Title: Serous tubal intraepithelial lesions (STIL) versus FOXJ1-negative epithelium in the human fallopian tube [1-307 of 614]

Serous tubal intraepithelial lesions are early, non-invasive expansions of secretory-type cells in the fallopian tube. They show abnormal p53 staining but fall short of the criteria for carcinoma. Lesion epithelium and normal FOXJ1-negative (secretory) epithelium were laser-microdissected from tubes of women with precursor lesions and/or high-grade serous carcinoma.

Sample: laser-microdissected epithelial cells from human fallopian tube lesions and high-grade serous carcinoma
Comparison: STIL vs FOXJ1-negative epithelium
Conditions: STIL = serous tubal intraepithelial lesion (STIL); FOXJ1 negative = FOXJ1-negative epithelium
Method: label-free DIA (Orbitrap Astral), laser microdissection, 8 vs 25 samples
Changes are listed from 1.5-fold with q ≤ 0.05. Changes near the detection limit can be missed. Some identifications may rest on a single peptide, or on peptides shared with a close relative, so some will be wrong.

Of 7119 proteins tested, 202 were higher and 412 lower in “STIL” than in “FOXJ1 negative”.

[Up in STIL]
Tubulin beta-2B chain (TUBB2B) [Q9BVA1]	4.9x
Cellular tumor antigen p53 (TP53) [P04637]	3.8x
Enoyl-CoA hydratase domain-containing protein 3, mitochondrial (ECHDC3) [Q96DC8]	3.5x
Fatty acid-binding protein, heart (FABP3) [P05413]	3x
mRNA decay activator protein ZFP36 (ZFP36) [P26651]	2.7x
Neurolysin, mitochondrial (NLN) [Q9BYT8]	2.6x
2-amino-3-ketobutyrate coenzyme A ligase, mitochondrial (GCAT) [O75600]	2.5x
Immunoglobulin lambda variable 1-47 (IGLV1-47) [P01700]	2.4x
Protein S100-A1 (S100A1) [P23297]	2.3x
MARCKS-related protein (MARCKSL1) [P49006]	2.3x
Pyruvate dehydrogenase phosphatase regulatory subunit, mitochondrial (PDPR) [Q8NCN5]	2.2x
AMP deaminase 2 (AMPD2) [Q01433]	2.2x
Histone H1.5 (H1-5) [P16401]	2.2x
Stathmin-2 (STMN2) [Q93045]	2.2x
Cytochrome c oxidase assembly protein COX20, mitochondrial (COX20) [Q5RI15]	2.2x
ATP-dependent 6-phosphofructokinase, muscle type (PFKM) [P08237]	2.1x
Electrogenic aspartate/glutamate antiporter SLC25A12, mitochondrial (SLC25A12) [O75746]	2.1x
Four and a half LIM domains protein 1 (FHL1) [Q13642]	2.1x
Death-associated protein-like 1 (DAPL1) [A0PJW8]	2x
Aldehyde dehydrogenase X, mitochondrial (ALDH1B1) [P30837]	2x
Cyclic AMP-dependent transcription factor ATF-3 (ATF3) [P18847]	2x
Single-stranded DNA-binding protein, mitochondrial (SSBP1) [Q04837]	2x
Transcription factor Jun (JUN) [P05412]	2x
Fumarylacetoacetase (FAH) [P16930]	2x
Sideroflexin-4 (SFXN4) [Q6P4A7]	2x
Basigin (BSG) [P35613]	2x
NADPH-dependent 3-demethoxyubiquinone 3-hydroxylase, mitochondrial (COQ7) [Q99807]	2x
Lysozyme C (LYZ) [P61626]	2x
Ubiquinone biosynthesis monooxygenase COQ6, mitochondrial (COQ6) [Q9Y2Z9]	2x
Transcription factor A, mitochondrial (TFAM) [Q00059]	2x
Transmembrane protein 43 (TMEM43) [Q9BTV4]	1.9x
CKLF-like MARVEL transmembrane domain-containing protein 6 (CMTM6) [Q9NX76]	1.9x
Plasminogen (PLG) [P00747]	1.9x
Nuclear factor 1 B-type (NFIB) [O00712]	1.9x
dCTP pyrophosphatase 1 (DCTPP1) [Q9H773]	1.9x
Enoyl-CoA hydratase, mitochondrial (ECHS1) [P30084]	1.9x
Leukotriene C4 synthase (LTC4S) [Q16873]	1.9x
Delta-1-pyrroline-5-carboxylate dehydrogenase, mitochondrial (ALDH4A1) [P30038]	1.9x
Small ribosomal subunit protein eS27 (RPS27) [P42677]	1.9x
Delta-1-pyrroline-5-carboxylate synthase (ALDH18A1) [P54886]	1.9x
[Pyruvate dehydrogenase [acetyl-transferring]]-phosphatase 1, mitochondrial (PDP1) [Q9P0J1]	1.9x
Trimethyllysine dioxygenase, mitochondrial (TMLHE) [Q9NVH6]	1.9x
DNA-binding protein REPIN1 (REPIN1) [Q9BWE0]	1.8x
Stathmin (STMN1) [P16949]	1.8x
3-hydroxyacyl-CoA dehydrogenase type-2 (HSD17B10) [Q99714]	1.8x
Basal cell adhesion molecule (BCAM) [P50895]	1.8x
cAMP-dependent protein kinase type I-beta regulatory subunit (PRKAR1B) [P31321]	1.8x
Lactotransferrin (LTF) [P02788]	1.8x
tRNA N6-adenosine threonylcarbamoyltransferase, mitochondrial (OSGEPL1) [Q9H4B0]	1.8x
D-beta-hydroxybutyrate dehydrogenase, mitochondrial (BDH1) [Q02338]	1.8x
Plakophilin-3 (PKP3) [Q9Y446]	1.8x
Calcium load-activated calcium channel (TMCO1) [Q9UM00]	1.8x
Methylmalonate-semialdehyde/malonate-semialdehyde dehydrogenase [acylating], mitochondrial (ALDH6A1) [Q02252]	1.8x
Ubiquinone biosynthesis protein COQ9, mitochondrial (COQ9) [O75208]	1.8x
Isobutyryl-CoA dehydrogenase, mitochondrial (ACAD8) [Q9UKU7]	1.8x
Cytochrome c (CYCS) [P99999]	1.8x
10 kDa heat shock protein, mitochondrial (HSPE1) [P61604]	1.8x
Threonine synthase-like 1 (THNSL1) [Q8IYQ7]	1.8x
Kelch-like protein 14 (KLHL14) [Q9P2G3]	1.8x
Guanylate-binding protein 1 (GBP1) [P32455]	1.8x
NADP-dependent malic enzyme, mitochondrial (ME3) [Q16798]	1.8x
Nucleolar protein 58 (NOP58) [Q9Y2X3]	1.8x
Peroxisomal bifunctional enzyme (EHHADH) [Q08426]	1.8x
Cytotoxic granule associated RNA binding protein TIA1 (TIA1) [P31483]	1.8x
Mitochondrial proton/calcium exchanger protein (LETM1) [O95202]	1.8x
Enoyl-[acyl-carrier-protein] reductase, mitochondrial (MECR) [Q9BV79]	1.8x
5-oxoprolinase (OPLAH) [O14841]	1.8x
Multifunctional protein CAD (CAD) [P27708]	1.8x
Plakophilin-4 (PKP4) [Q99569]	1.8x
Immunoglobulin kappa variable 3D-11 (IGKV3D-11/IGKV3-11) [A0A0A0MRZ8]	1.8x
Mitochondrial chaperone BCS1 (BCS1L) [Q9Y276]	1.8x
Mitochondrial amidoxime-reducing component 1 (MTARC1) [Q5VT66]	1.7x
Acetyl-CoA acetyltransferase, mitochondrial (ACAT1) [P24752]	1.7x
NAD(P)H-hydrate epimerase (NAXE) [Q8NCW5]	1.7x
Serine hydrolase BPHL (BPHL) [Q86WA6]	1.7x
Transmembrane protein 201 (TMEM201) [Q5SNT2]	1.7x
Mitochondrial import inner membrane translocase subunit Tim8 A (TIMM8A) [O60220]	1.7x
Tumor protein D53 (TPD52L1) [Q16890]	1.7x
Dihydroorotate dehydrogenase (quinone), mitochondrial (DHODH) [Q02127]	1.7x
5-taurinomethyluridine-[tRNA] synthase subunit GTPB3, mitochondrial (GTPBP3) [Q969Y2]	1.7x
7-dehydrocholesterol reductase (DHCR7) [Q9UBM7]	1.7x
Immunoglobulin heavy constant alpha 1 (IGHA1) [P01876]	1.7x
Deoxyuridine 5'-triphosphate nucleotidohydrolase, mitochondrial (DUT) [P33316]	1.7x
Multifunctional procollagen lysine hydroxylase and glycosyltransferase LH3 (PLOD3) [O60568]	1.7x
Mitochondrial import inner membrane translocase subunit Tim13 (TIMM13) [Q9Y5L4]	1.7x
Probable D-lactate dehydrogenase, mitochondrial (LDHD) [Q86WU2]	1.7x
Calcium uniporter regulatory subunit MCUb, mitochondrial (MCUB) [Q9NWR8]	1.7x
Peroxisomal 2,4-dienoyl-CoA reductase [(3E)-enoyl-CoA-producing] (DECR2) [Q9NUI1]	1.7x
eIF5-mimic protein 1 (BZW2) [Q9Y6E2]	1.7x
Nucleolar protein 56 (NOP56) [O00567]	1.7x
NHP2-like protein 1 (SNU13) [P55769]	1.7x
DnaJ homolog subfamily A member 3, mitochondrial (DNAJA3) [Q96EY1]	1.7x
ADP-ribose glycohydrolase MACROD1 (MACROD1) [Q9BQ69]	1.7x
Ribosomal oxygenase 2 (RIOX2) [Q8IUF8]	1.7x
Lamin-B1 (LMNB1) [P20700]	1.7x
Adenylate kinase 2, mitochondrial (AK2) [P54819]	1.7x
Large ribosomal subunit protein eL42 (RPL36A) [P83881]	1.7x
ATP synthase subunit s, mitochondrial (DMAC2L) [Q99766]	1.7x
RNA-binding protein 3 (RBM3) [P98179]	1.7x
Immunoglobulin kappa constant (IGKC) [P01834]	1.7x
UPF0598 protein C8orf82 (C8orf82) [Q6P1X6]	1.7x
Hydroxyacyl-coenzyme A dehydrogenase, mitochondrial (HADH) [Q16836]	1.7x
ATP-dependent RNA helicase SUPV3L1, mitochondrial (SUPV3L1) [Q8IYB8]	1.7x
Nuclear factor 1 A-type (NFIA) [Q12857]	1.7x
Armadillo repeat-containing protein 10 (ARMC10) [Q8N2F6]	1.7x
Methionine--tRNA ligase, mitochondrial (MARS2) [Q96GW9]	1.7x
Polyisoprenoid diphosphate/phosphate phosphohydrolase PLPP6 (PLPP6) [Q8IY26]	1.7x
2-methoxy-6-polyprenyl-1,4-benzoquinol methylase, mitochondrial (COQ5) [Q5HYK3]	1.6x
Probable non-functional immunoglobulin kappa variable 3-7 (IGKV3-7/IGKV3D-7/IGKV3-15) [A0A075B6H7]	1.6x
Cytochrome c1, heme protein, mitochondrial (CYC1) [P08574]	1.6x
Electron transfer flavoprotein subunit alpha, mitochondrial (ETFA) [P13804]	1.6x
L-2-hydroxyglutarate dehydrogenase, mitochondrial (L2HGDH) [Q9H9P8]	1.6x
Mitochondrial import inner membrane translocase subunit TIM44 (TIMM44) [O43615]	1.6x
Prostaglandin G/H synthase 1 (PTGS1) [P23219]	1.6x
Protein phosphatase 1 regulatory subunit 14B (PPP1R14B) [Q96C90]	1.6x
BEN domain-containing protein 7 (BEND7) [Q8N7W2]	1.6x
Spermidine synthase (SRM) [P19623]	1.6x
Ubiquinone biosynthesis O-methyltransferase, mitochondrial (COQ3) [Q9NZJ6]	1.6x
Pseudouridylate synthase 1 homolog (PUS1) [Q9Y606]	1.6x
Bcl-2 homologous antagonist/killer (BAK1) [Q16611]	1.6x
UAP56-interacting factor (FYTTD1) [Q96QD9]	1.6x
Mitochondrial import inner membrane translocase subunit Tim9 (TIMM9) [Q9Y5J7]	1.6x
Protein PIGBOS1 (PIGBOS1) [A0A0B4J2F0]	1.6x
Nucleolar RNA helicase 2 (DDX21) [Q9NR30]	1.6x
Filamin-A (FLNA) [P21333]	1.6x
Atypical kinase COQ8A, mitochondrial (COQ8A) [Q8NI60]	1.6x
Protein PALS2 (PALS2) [Q9NZW5]	1.6x
Chromobox protein homolog 8 (CBX8) [Q9HC52]	1.6x
Ribosomal L1 domain-containing protein 1 (RSL1D1) [O76021]	1.6x
Apoptosis-inducing factor 1, mitochondrial (AIFM1) [O95831]	1.6x
Alpha-aminoadipic semialdehyde dehydrogenase (ALDH7A1) [P49419]	1.6x
MICOS complex subunit MIC27 (APOOL) [Q6UXV4]	1.6x
Protein Dr1 (DR1) [Q01658]	1.6x
Ubiquinol-cytochrome c reductase complex assembly factor 1 (UQCC1) [Q9NVA1]	1.6x
U3 small nucleolar RNA-associated protein 15 homolog (UTP15) [Q8TED0]	1.6x
Glutaryl-CoA dehydrogenase, mitochondrial (GCDH) [Q92947]	1.6x
Adipose-secreted signaling protein (ADISSP) [Q9GZN8]	1.6x
Citramalyl-CoA lyase, mitochondrial (CLYBL) [Q8N0X4]	1.6x
Probable proline--tRNA ligase, mitochondrial (PARS2) [Q7L3T8]	1.6x
2-oxoglutarate dehydrogenase-like, mitochondrial (OGDHL) [Q9ULD0]	1.6x
Interleukin-21 (IL21) [Q9HBE4]	1.6x
Translation machinery-associated protein 7 (TMA7) [Q9Y2S6]	1.6x
Phosphatidylserine synthase 1 (PTDSS1) [P48651]	1.6x
3-oxoacyl-[acyl-carrier-protein] synthase, mitochondrial (OXSM) [Q9NWU1]	1.6x
Small ubiquitin-related modifier 1 (SUMO1) [P63165]	1.6x
U3 small nucleolar ribonucleoprotein protein MPP10 (MPHOSPH10) [O00566]	1.6x
Upstream-binding protein 1 (UBP1) [Q9NZI7]	1.6x
Inosine-5'-monophosphate dehydrogenase 2 (IMPDH2) [P12268]	1.6x
Platelet-activating factor acetylhydrolase IB subunit alpha1 (PAFAH1B3) [Q15102]	1.6x

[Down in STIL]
Ciliary rootlet coiled-coil protein 2 (CROCC2) [H7BZ55]	9x
Anterior gradient protein 2 homolog (AGR2) [O95994]	7.7x
Mitochondria-eating protein (SPATA18) [Q8TC71]	6.5x
Spermatogenesis associated 6-like protein (SPATA6L) [Q8N4H0]	6x
Testis-specific gene 10 protein (TSGA10) [Q9BZW7]	5.8x
Tubulin polymerization-promoting protein family member 3 (TPPP3) [Q9BW30]	5.8x
Annexin A13 (ANXA13) [P27216]	5.8x
Dynein regulatory complex protein 1 (DRC1) [Q96MC2]	5.4x
Reticulon-1 (RTN1) [Q16799]	5.3x
Calcyphosin (CAPS) [Q13938]	5.2x
Radial spoke head protein 4 homolog A (RSPH4A) [Q5TD94]	5.1x
Sperm-associated antigen 8 (SPAG8) [Q99932]	5x
Anterior gradient protein 3 (AGR3) [Q8TD06]	4.7x
Heat shock 70 kDa protein 4L (HSPA4L) [O95757]	4.5x
Coiled-coil domain-containing protein 187 (CCDC187) [A0A096LP49]	4.5x
Band 4.1-like protein 3 (EPB41L3) [Q9Y2J2]	4.4x
WD repeat-containing protein 54 (WDR54) [Q9H977]	4.1x
Aldehyde dehydrogenase family 3 member B1 (ALDH3B1) [P43353]	4.1x
Stabilizer of axonemal microtubules 2 (SAXO2) [Q658L1]	4.1x
Fibroblast growth factor 2 (FGF2) [P09038]	3.9x
Microtubule-associated protein 1A (MAP1A) [P78559]	3.8x
Rab-like protein 2A (RABL2A/RABL2B) [Q9UBK7]	3.7x
Myeloid leukemia factor 1 (MLF1) [P58340]	3.5x
Thioredoxin domain-containing protein 6 (NME9) [Q86XW9]	3.4x
NADPH:adrenodoxin oxidoreductase, mitochondrial (FDXR) [P22570]	3.4x
GTP-binding protein REM 1 (REM1) [O75628]	3.4x
Leucine-rich repeat-containing protein 45 (LRRC45) [Q96CN5]	3.4x
Rho GTPase-activating protein 18 (ARHGAP18) [Q8N392]	3.4x
Collagen alpha-1(XXI) chain (COL21A1) [Q96P44]	3.4x
Solute carrier family 49 member 4 (SLC49A4) [Q96SL1]	3.3x
Ropporin-1-like protein (ROPN1L) [Q96C74]	3.3x
Cadherin-6 (CDH6) [P55285]	3.2x
Radial spoke head protein 9 homolog (RSPH9) [Q9H1X1]	3.2x
Thrombospondin-3 (THBS3) [P49746]	3.2x
Cilia- and flagella-associated protein 161 (CFAP161) [Q6P656]	3.2x
ADP-ribosyl cyclase/cyclic ADP-ribose hydrolase 2 (BST1) [Q10588]	3.2x
Ankyrin repeat domain-containing protein 65 (ANKRD65) [E5RJM6]	3.1x
Trafficking protein particle complex subunit 13 (TRAPPC13) [A5PLN9]	3x
Ciliary microtubule associated protein 1B (CIMAP1B) [A8MYP8]	2.9x
PGAP2-interacting protein (CWH43) [Q9H720]	2.9x
Adenylate kinase 7 (AK7) [Q96M32]	2.9x
Nephrocystin-1 (NPHP1) [O15259]	2.8x
Homogentisate 1,2-dioxygenase (HGD) [Q93099]	2.8x
Phenazine biosynthesis-like domain-containing protein (PBLD) [P30039]	2.8x
Glutamate-rich protein 3 (ERICH3) [Q5RHP9]	2.8x
Microtubule-associated protein 1B (MAP1B) [P46821]	2.7x
Enkurin domain-containing protein 1 (ENKD1) [Q9H0I2]	2.7x
Coiled-coil domain-containing protein 17 (CCDC17) [Q96LX7]	2.7x
Tetraspanin-15 (TSPAN15) [O95858]	2.7x
Cilia- and flagella-associated protein 57 (CFAP57) [Q96MR6]	2.7x
Dynein axonemal light chain 1 (DNAL1) [Q4LDG9]	2.7x
Ribonucleoside-diphosphate reductase subunit M2 B (RRM2B) [Q7LG56]	2.7x
Tektin-2 (TEKT2) [Q9UIF3]	2.7x
Normal mucosa of esophagus-specific gene 1 protein (NMES1) [Q9C002]	2.7x
Laminin subunit alpha-3 (LAMA3) [Q16787]	2.7x
Glycoprotein-N-acetylgalactosamine 3-beta-galactosyltransferase 1 (C1GALT1) [Q9NS00]	2.7x
Axonemal dynein light intermediate polypeptide 1 (DNALI1) [O14645]	2.6x
Intraflagellar transport protein 27 homolog (IFT27) [Q9BW83]	2.6x
Galectin-9B (LGALS9B/LGALS9C) [Q3B8N2]	2.6x
Gamma-butyrobetaine dioxygenase (BBOX1) [O75936]	2.6x
Brain mitochondrial carrier protein 1 (SLC25A14) [O95258]	2.6x
Tetratricopeptide repeat protein 12 (TTC12) [Q9H892]	2.6x
Dynein axonemal assembly factor 1 (DNAAF1) [Q8NEP3]	2.6x
LYR motif-containing protein 2 (LYRM2) [Q9NU23]	2.6x
Polycystin-2 (PKD2) [Q13563]	2.6x
FRAS1-related extracellular matrix protein 2 (FREM2) [Q5SZK8]	2.6x
Rootletin (CROCC) [Q5TZA2]	2.6x
Galectin-9 (LGALS9) [O00182]	2.6x
Myoglobin (MB) [P02144]	2.5x
Protein-glutamine gamma-glutamyltransferase 2 (TGM2) [P21980]	2.5x
Uncharacterized protein C1orf87 (C1orf87) [Q8N0U7]	2.5x
Endonuclease G, mitochondrial (ENDOG) [Q14249]	2.5x
Parkin coregulated gene protein (PACRG) [Q96M98]	2.5x
Choline transporter-like protein 3 (SLC44A3) [Q8N4M1]	2.5x
Protein kintoun (DNAAF2) [Q9NVR5]	2.5x
GTP-binding protein RAD (RRAD) [P55042]	2.4x
Coiled-coil domain-containing protein 170 (CCDC170) [Q8IYT3]	2.4x
GAS2-like protein 2 (GAS2L2) [Q8NHY3]	2.4x
CD44 antigen (CD44) [P16070]	2.4x
AP-1 complex subunit gamma-like 2 (AP1G2) [O75843]	2.4x
Dynein axonemal heavy chain 10 (DNAH10) [Q8IVF4]	2.4x
Lysophosphatidic acid receptor 1 (LPAR1) [Q92633]	2.4x
Myristoylated alanine-rich C-kinase substrate (MARCKS) [P29966]	2.4x
Na(+)/H(+) exchange regulatory cofactor NHE-RF1 (NHERF1) [O14745]	2.4x
Heat shock-related 70 kDa protein 2 (HSPA2) [P54652]	2.4x
TRAF3-interacting protein 1 (TRAF3IP1) [Q8TDR0]	2.4x
Intraflagellar transport protein 140 homolog (IFT140) [Q96RY7]	2.4x
Serine/threonine-protein kinase 33 (STK33) [Q9BYT3]	2.4x
Retinal dehydrogenase 2 (ALDH1A2) [O94788]	2.4x
Radial spoke head 1 homolog (RSPH1) [Q8WYR4]	2.4x
Polyunsaturated fatty acid 5-lipoxygenase (ALOX5) [P09917]	2.4x
Tubulin polymerization-promoting protein (TPPP) [O94811]	2.4x
Outer dense fiber protein 2 (ODF2) [Q5BJF6]	2.4x
Nuclear protein MDM1 (MDM1) [Q8TC05]	2.3x
Protein HID1 (HID1) [Q8IV36]	2.3x
DnaJ homolog subfamily B member 13 (DNAJB13) [P59910]	2.3x
Adenylate kinase 8 (AK8) [Q96MA6]	2.3x
LIM domain and actin-binding protein 1 (LIMA1) [Q9UHB6]	2.3x
Sedoheptulokinase (SHPK) [Q9UHJ6]	2.3x
Cytoplasmic dynein 2 intermediate chain 1 (DYNC2I1) [Q8WVS4]	2.3x
Protein FAM83E (FAM83E) [Q2M2I3]	2.3x
Adenylate kinase isoenzyme 1 (AK1) [P00568]	2.3x
BBSome complex member BBS2 (BBS2) [Q9BXC9]	2.3x
Choline transporter-like protein 4 (SLC44A4) [Q53GD3]	2.3x
Protein OSCP1 (OSCP1) [Q8WVF1]	2.3x
Tax1-binding protein 3 (TAX1BP3) [O14907]	2.3x
Intraflagellar transport protein 20 homolog (IFT20) [Q8IY31]	2.3x
Sphingomyelin phosphodiesterase 2 (SMPD2) [O60906]	2.2x
Aldo-keto reductase family 1 member C3 (AKR1C3) [P42330]	2.2x
CD82 antigen (CD82) [P27701]	2.2x
Nucleoside diphosphate kinase homolog 7 (NME7) [Q9Y5B8]	2.2x
DNA damage-binding protein 2 (DDB2) [Q92466]	2.2x
Tripeptidyl-peptidase 1 (TPP1) [O14773]	2.2x
BBSome complex member BBS7 (BBS7) [Q8IWZ6]	2.2x
Stimulator of interferon genes protein (STING1) [Q86WV6]	2.2x
Epithelial cell-transforming sequence 2 oncogene-like (ECT2L) [Q008S8]	2.2x
Leupaxin (LPXN) [O60711]	2.2x
Thialysine N-epsilon-acetyltransferase (SAT2) [Q96F10]	2.2x
GTPase IMAP family member 4 (GIMAP4) [Q9NUV9]	2.2x
FSD1-like protein (FSD1L) [Q9BXM9]	2.2x
TBC1 domain family member 8 (TBC1D8) [O95759]	2.2x
Heat shock protein 105 kDa (HSPH1) [Q92598]	2.2x
Tectonic-like complex member MKS1 (MKS1) [Q9NXB0]	2.2x
Polypeptide N-acetylgalactosaminyltransferase 3 (GALNT3) [Q14435]	2.2x
E3 ubiquitin-protein ligase TRIM22 (TRIM22) [Q8IYM9]	2.1x
WW domain-binding protein 2 (WBP2) [Q969T9]	2.1x
TOM1-like protein 1 (TOM1L1) [O75674]	2.1x
Long-chain fatty acid transport protein 2 (SLC27A2) [O14975]	2.1x
Alpha-catulin (CTNNAL1) [Q9UBT7]	2.1x
Dynein axonemal assembly factor 3 (DNAAF3) [Q8N9W5]	2.1x
Membrane-associated phosphatidylinositol transfer protein 1 (PITPNM1) [O00562]	2.1x
Creatine kinase B-type (CKB) [P12277]	2.1x
Stromal membrane-associated protein 2 (SMAP2) [Q8WU79]	2.1x
Protein tweety homolog 1 (TTYH1) [Q9H313]	2.1x
Microtubule-associated protein RP/EB family member 3 (MAPRE3) [Q9UPY8]	2.1x
EF-hand domain-containing protein 1 (EFHC1) [Q5JVL4]	2.1x
Xaa-Pro aminopeptidase 3 (XPNPEP3) [Q9NQH7]	2.1x
UBX domain-containing protein 10 (UBXN10) [Q96LJ8]	2.1x
Cilia- and flagella-associated protein 410 (CFAP410) [O43822]	2.1x
AMP deaminase 3 (AMPD3) [Q01432]	2.1x
Sterol 26-hydroxylase, mitochondrial (CYP27A1) [Q02318]	2.1x
Myomegalin (PDE4DIP) [Q5VU43]	2.1x
WD repeat-containing protein WRAP73 (WRAP73) [Q9P2S5]	2.1x
Centrosomal protein of 41 kDa (CEP41) [Q9BYV8]	2x
Kinesin-like protein KIF21A (KIF21A) [Q7Z4S6]	2x
Calcyphosin-like protein (CAPSL) [Q8WWF8]	2x
Protein jagged-1 (JAG1) [P78504]	2x
Kynurenine formamidase (AFMID) [Q63HM1]	2x
GTP cyclohydrolase 1 feedback regulatory protein (GCHFR) [P30047]	2x
Solute carrier family 25 member 35 (SLC25A35) [Q3KQZ1]	2x

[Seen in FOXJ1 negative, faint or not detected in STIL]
Sperm surface protein Sp17 (SPA17) [Q15506]	21/25 replicates
Cilia- and flagella-associated protein 300 (CFAP300) [Q9BRQ4]	21/25 replicates
Uncharacterized protein C2orf81 (C2orf81) [A6NN90]	21/25 replicates
Netrin-1 (NTN1) [O95631]	20/25 replicates
Protein chibby homolog 1 (CBY1) [Q9Y3M2]	20/25 replicates
Dynein light chain Tctex-type 4 (DYNLT4) [Q5JR98]	20/25 replicates
Radial spoke head 14 homolog (RSPH14) [Q9UHP6]	20/25 replicates
Coiled-coil domain-containing protein 13 (CCDC13) [Q8IYE1]	20/25 replicates

TP53 is higher in the lesions, in line with the stabilised mutant p53 that defines them. Many ciliary proteins, such as rootletin-2, TPPP3, radial spoke and dynein regulatory components, are lower or not detected in lesions, reflecting the loss of ciliated cells within lesions and some ciliated-cell material in the normal regions.